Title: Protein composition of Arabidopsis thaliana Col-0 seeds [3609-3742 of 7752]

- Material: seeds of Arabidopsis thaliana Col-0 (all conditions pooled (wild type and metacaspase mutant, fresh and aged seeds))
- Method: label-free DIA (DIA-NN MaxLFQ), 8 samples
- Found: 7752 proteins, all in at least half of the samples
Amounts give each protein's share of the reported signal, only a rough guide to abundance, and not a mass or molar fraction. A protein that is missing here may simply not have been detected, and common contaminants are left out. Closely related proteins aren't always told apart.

Rank,Symbol,Name,Abundance (ppm),Detected in
3609,F23O10.17,At1g69250,15,8/8
3610,UGT75B1,UDP-glycosyltransferase 75B1,15,8/8
3611,SYP51,Syntaxin-51,15,8/8
3612,ATG7,Ubiquitin-like modifier-activating enzyme atg7,15,8/8
3613,ACER,Alkaline ceramidase,15,8/8
3614,PIRL8,Plant intracellular Ras-group-related LRR protein 8,15,8/8
3615,At2g30720,At2g30720,15,8/8
3616,At3g48980,O-glucosyltransferase rumi-like protein (DUF821),15,8/8
3617,CYP71B6,Cytochrome P450 71B6,15,8/8
3618,BCHC2,BEACH domain-containing protein C2,15,8/8
3619,PEX14,Peroxisomal membrane protein PEX14,15,8/8
3620,GRXS12,"Monothiol glutaredoxin-S12, chloroplastic",15,8/8
3621,ATP6-2/ATP6-1,ATP synthase subunit a-2,15,8/8
3622,WAV2,Alpha/beta hydrolase domain-containing protein WAV2,15,8/8
3623,At1g55890,Small ribosomal subunit protein mS78 (rPPR3a),15,8/8
3624,At1g72340,Translation initiation factor eIF2B subunit alpha,15,8/8
3625,T17J13.200,RING-type E3 ubiquitin transferase,15,8/8
3626,GPP2,(DL)-glycerol-3-phosphatase 2,15,8/8
3627,At2g30710,Expressed protein,15,8/8
3628,MTI20.11,At5g57860,15,8/8
3629,COG5,Conserved oligomeric Golgi complex subunit 5,15,8/8
3630,LIP5,Protein HOMOLOG OF MAMMALIAN LYST-INTERACTING PROTEIN 5,15,8/8
3631,TRM82,tRNA (guanine-N(7)-)-methyltransferase non-catalytic subunit,15,8/8
3632,At2g22425,Signal peptidase complex subunit 1,15,8/8
3633,SS4,"Probable starch synthase 4, chloroplastic/amyloplastic",15,8/8
3634,FTRA2,"Ferredoxin-thioredoxin reductase subunit A2, chloroplastic",15,8/8
3635,F15G16.210,Eukaryotic aspartyl protease family protein,15,8/8
3636,At1g19530,DNA polymerase epsilon catalytic subunit A,15,8/8
3637,PPD3,"PsbP domain-containing protein 3, chloroplastic",15,8/8
3638,PERK1,Proline-rich receptor-like protein kinase PERK1,15,8/8
3639,CSLE1,Cellulose synthase-like protein E1,15,8/8
3640,At2g14110,At2g14110,15,8/8
3641,WDR55,WD repeat-containing protein 55,15,8/8
3642,At1g51730,Ubiquitin-conjugating enzyme family protein,15,8/8
3643,BGAL4,Beta-galactosidase 4,15,8/8
3644,RANBP1B,Ran-binding protein 1 homolog b,15,8/8
3645,BT1,"Adenine nucleotide transporter BT1, chloroplastic/mitochondrial",15,8/8
3646,ECT2,YTH domain-containing protein ECT2,15,8/8
3647,PPCS1,Phosphopantothenate--cysteine ligase 1,15,8/8
3648,CAMTA5,Calmodulin-binding transcription activator 5,15,8/8
3649,SECA1,"Protein translocase subunit SECA1, chloroplastic",15,8/8
3650,LPAT1,"1-acyl-sn-glycerol-3-phosphate acyltransferase LPAT1, chloroplastic",15,8/8
3651,At4g10100,Molybdopterin synthase sulfur carrier subunit,15,8/8
3652,UBC13,Ubiquitin-conjugating enzyme E2 13,15,8/8
3653,TRAPPC2,SNARE-like superfamily protein,15,8/8
3654,At3g47630,"Phosphatidate cytidylyltransferase, mitochondrial",15,8/8
3655,COX6A,"Cytochrome c oxidase subunit 6a, mitochondrial",15,8/8
3656,ILL1,IAA-amino acid hydrolase ILR1-like 1,15,8/8
3657,EMB2799,NAD(P)-binding Rossmann-fold superfamily protein,15,8/8
3658,At4g02470,AAA-type ATPase family protein,15,8/8
3659,ACIP1,Ankyrin repeat 30A-like protein (DUF662),15,8/8
3660,ACA2,"Calcium-transporting ATPase 2, plasma membrane-type",15,8/8
3661,DIN4,"2-oxoisovalerate dehydrogenase subunit beta 2, mitochondrial",15,8/8
3662,SCPL5,Serine carboxypeptidase-like 5,15,8/8
3663,MAC9.6,Stress up-regulated Nod 19 protein,15,8/8
3664,HPAT1,Hydroxyproline O-arabinosyltransferase 1,15,8/8
3665,RABA5A,Ras-related protein RABA5a,15,6/8
3666,MBB18.19,Translation initiation factor eIF2B subunit delta,15,8/8
3667,HEMB1,"Delta-aminolevulinic acid dehydratase 1, chloroplastic",15,8/8
3668,RAP2-1,Ethylene-responsive transcription factor RAP2-1,15,8/8
3669,ABCC4,ABC transporter C family member 4,15,8/8
3670,RD19A,Cysteine protease RD19A,15,8/8
3671,KPHMT1,"3-methyl-2-oxobutanoate hydroxymethyltransferase 1, mitochondrial",14,8/8
3672,CBSDUFCH1,"Putative DUF21 domain-containing protein At3g13070, chloroplastic",14,8/8
3673,PUMP3,Mitochondrial uncoupling protein 3,14,8/8
3674,HSP70-16,Heat shock 70 kDa protein 16,14,8/8
3675,GPAT9,Glycerol-3-phosphate acyltransferase 9,14,8/8
3676,PU1,"Pullulanase 1, chloroplastic",14,8/8
3677,At3g05280,Protein YIP,14,8/8
3678,MAIL3,Serine/threonine-protein phosphatase 7 long form homolog,14,8/8
3679,RABE1A,Ras-related protein RABE1a,14,8/8
3680,MTERF13,At1g61990/F8K4_18,14,8/8
3681,At5g03795,Probable glycosyltransferase At5g03795,14,8/8
3682,MXA21.16,At5g38180,14,8/8
3683,At1g26460,"Pentatricopeptide repeat-containing protein At1g26460, mitochondrial",14,8/8
3684,KTI12,Protein KTI12 homolog,14,8/8
3685,ANN6,Annexin D6,14,8/8
3686,VPS9A,Vacuolar protein sorting-associated protein 9A,14,8/8
3687,At1g16790,At1g16790,14,8/8
3688,SMG7,Nonsense-mediated mRNA decay factor SMG7,14,8/8
3689,At2g19680,Copia-like retroelement pol polyprotein,14,8/8
3690,TOPP2,Serine/threonine-protein phosphatase PP1 isozyme 2,14,8/8
3691,At3g08840,D-alanine-D-alanine ligase family,14,8/8
3692,CSD1,Superoxide dismutase [Cu-Zn] 1,14,8/8
3693,SUFE1,"SufE-like protein 1, chloroplastic/mitochondrial",14,8/8
3694,At5g64816,Uncharacterized protein At5g64816,14,8/8
3695,ERDJ3B,DnaJ protein ERDJ3B,14,8/8
3696,At5g27970,ARM repeat superfamily protein,14,8/8
3697,4CLL4,OPC-6:CoA ligase,14,8/8
3698,At5g11580,AT5g11580/F15N18_170,14,8/8
3699,CAT9,"Cationic amino acid transporter 9, chloroplastic",14,8/8
3700,CYP22,Peptidyl-prolyl cis-trans isomerase CYP22,14,8/8
3701,UKL2,"Uridine/cytidine kinase UKL1, chloroplastic",14,8/8
3702,AAPT2,Choline/ethanolaminephosphotransferase 2,14,8/8
3703,MNB8.13,Large ribosomal subunit protein bL9c,14,8/8
3704,PMDH2,"Malate dehydrogenase 2, peroxisomal",14,8/8
3705,MTACP2,"Acyl carrier protein 2, mitochondrial",14,8/8
3706,UMK1,Probable UMP-CMP kinase 1,14,8/8
3707,BCB,Blue copper protein,14,8/8
3708,THA2,Probable low-specificity L-threonine aldolase 2,14,8/8
3709,EIF4B1,Eukaryotic translation initiation factor 4B1,14,8/8
3710,At5g16210,AT5g16210/T21H19_130,14,8/8
3711,LA1,La protein 1,14,8/8
3712,RH24,DEAD-box ATP-dependent RNA helicase 24,14,8/8
3713,F13I12.50,At3g47000,14,8/8
3714,RGGB,RGG repeats nuclear RNA binding protein B,14,8/8
3715,PER43,Peroxidase 43,14,8/8
3716,At4g35850,"Pentatricopeptide repeat-containing protein At4g35850, mitochondrial",14,8/8
3717,HISN5A,"Imidazoleglycerol-phosphate dehydratase 1, chloroplastic",14,8/8
3718,CURT1C,"Protein CURVATURE THYLAKOID 1C, chloroplastic",14,8/8
3719,TH1,"Thiamine biosynthetic bifunctional enzyme TH1, chloroplastic",14,8/8
3720,RSZ22A,Serine/arginine-rich splicing factor RSZ22A,14,8/8
3721,Mge2,"GrpE protein homolog 2, mitochondrial",14,8/8
3722,At1g30570,Probable receptor-like protein kinase At1g30570,14,8/8
3723,KOC1,Protein KINASE OF THE OUTER CHLOROPLAST MEMBRANE 1,14,8/8
3724,ALG9,"Alpha-1,2-mannosyltransferase ALG9",14,8/8
3725,AT12CYS-1,CHCH domain protein,14,8/8
3726,FKBP16-4,"Peptidyl-prolyl cis-trans isomerase FKBP16-4, chloroplastic",14,8/8
3727,GINT1,Glucosamine inositolphosphorylceramide transferase 1,14,8/8
3728,NTMC2T62,Calcium-dependent lipid-binding (CaLB domain) family protein,14,8/8
3729,CBL3,Calcineurin B-like protein 3,14,8/8
3730,GSTL3,Glutathione S-transferase L3,14,8/8
3731,At5g14170,SWI/SNF complex component SNF12 homolog,14,8/8
3732,EML1,Protein EMSY-LIKE 1,14,8/8
3733,PSAG,"Photosystem I reaction center subunit V, chloroplastic",14,7/8
3734,NRPA1,DNA-directed RNA polymerase I subunit 1,14,8/8
3735,At2g40313,Autophagy-like protein,14,8/8
3736,PCO3,Plant cysteine oxidase 3,14,8/8
3737,At5g02050,At5g02050,14,8/8
3738,At2g43720,FAM136A-like protein (DUF842),14,8/8
3739,At2g20330,At2g20330/F11A3.12,14,8/8
3740,At4g35785,RNA-binding (RRM/RBD/RNP motifs) family protein,14,8/8
3741,At2g40980,Protein kinase superfamily protein,14,8/8
3742,PEL1,Protein PELOTA 1,14,8/8